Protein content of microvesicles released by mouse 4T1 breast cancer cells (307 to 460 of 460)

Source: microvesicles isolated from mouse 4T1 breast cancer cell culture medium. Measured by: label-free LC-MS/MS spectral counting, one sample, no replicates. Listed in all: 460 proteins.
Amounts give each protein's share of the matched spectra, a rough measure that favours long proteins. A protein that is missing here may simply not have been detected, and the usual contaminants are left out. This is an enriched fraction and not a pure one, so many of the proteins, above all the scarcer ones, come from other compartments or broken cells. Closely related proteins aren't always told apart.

gene_name	share (%)
Cpne1	0.07
Stxbp3	0.07
Pebp1	0.07
Prom2	0.07
Grb2	0.07
Rps3a	0.07
Cct3	0.07
Ilf3	0.056
Dnaja2	0.056
Isyna1	0.056
F11r	0.056
gag-pro-pol	0.056
Rab8b	0.056
Vdac3	0.056
Slc7a6	0.056
Cald1	0.056
Sdcbp2	0.056
Cd82	0.056
Srp9	0.056
Rps18	0.056
Rps5	0.056
Nt5c2	0.056
Srm	0.056
Slc38a2	0.056
Mob1a	0.056
Efhd2	0.056
Mtap	0.056
Cldn3	0.056
Vps37c	0.056
Myadm	0.056
Cfl2	0.056
Slco2a1	0.056
Slc25a5	0.056
Rps19	0.056
Ola1	0.056
Ube2n	0.056
Fermt1	0.056
Tjp1	0.056
Gna11	0.056
Rplp0	0.056
Itgb5	0.056
Clta	0.056
D17H6S56E-5	0.056
Hint1	0.056
Clic4	0.056
Septin11	0.056
Capza2	0.056
Myo1b	0.056
Tcp1	0.056
Rala	0.056
Ephb2	0.056
Rap2b	0.056
Lin7c	0.056
Cct5	0.056
Stip1	0.056
Ddah1	0.056
Ykt6	0.056
Pacsin3	0.056
Rab31	0.056
Zdhhc5	0.056
Abi1	0.056
Fam234a	0.056
Ptpn23	0.056
Bmp1	0.056
Stx3	0.056
Rplp2	0.056
G6pdx	0.056
Cemip2	0.056
Cdcp1	0.056
Serpinb6	0.056
Ncs1	0.042
Wasf2	0.042
Rp2	0.042
Chmp2a	0.042
Txnrd1	0.042
Entpd3	0.042
Cnn3	0.042
Etf1	0.042
St13	0.042
Stk24	0.042
Srgap2	0.042
Tmem30a	0.042
Bst2	0.042
Tspan9	0.042
Rell1	0.042
Ipo5	0.042
Adgrl2	0.042
Ide	0.042
Pvr	0.042
Prep	0.042
Pkp3	0.042
Ppp2r1a	0.042
Cacybp	0.042
Gng10	0.042
Cldnd1	0.042
Arpc5	0.042
Vps37b	0.042
Slc4a7	0.042
LOC72520	0.042
Tpt1	0.042
Rps7	0.042
Txn	0.042
Mtco2	0.042
Cldn4	0.042
Rab34	0.042
Afdn	0.042
Kirrel1	0.042
Cltb	0.042
Igsf3	0.042
Col4a1	0.042
Ftl1	0.042
Nap1l1	0.042
Ptpra	0.042
Ap2a1	0.042
Rpsa	0.042
Fth1	0.042
P4hb	0.042
S100a4	0.042
Got1	0.042
Mpzl2	0.042
Antxr2	0.042
Psmb5	0.042
Tjp2	0.042
Itgb6	0.042
Yes1	0.042
Rhog	0.042
Gna13	0.042
Sfn	0.042
Myh10	0.042
Flnc	0.042
Nectin2	0.042
Capzb	0.042
Pa2g4	0.042
Efnb1	0.042
Hspe1	0.042
Bst1	0.042
Ndrg1	0.042
Lamc2	0.042
Cdc37	0.042
Ece1	0.042
Clu	0.042
Fabp5	0.042
Nrp1	0.042
Casp3	0.042
Tubb4b	0.042
Rack1	0.042
Rps25	0.042
Rps6	0.042
Rps4x	0.042
Rps8	0.042
Actr2	0.042
Rps20	0.042
Efnb2	0.042
Gng12	0.042